OJA1212_C06.23, Acetyltransferase component of pyruvate dehydrogenase complex, Oryza sativa

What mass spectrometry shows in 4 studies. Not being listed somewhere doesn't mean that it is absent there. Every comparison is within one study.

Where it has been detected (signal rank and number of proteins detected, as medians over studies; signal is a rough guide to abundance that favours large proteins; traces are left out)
• seedling  #1200 of 4200 (1 study)
• leaf  #2200 of 8200 (2 studies, 310 to 4200)
• shoot (Oryza sativa with Rhizoctonia solani)  #2200 of 4300 (1 study)
• shoot  #2300 of 4300 (1 study)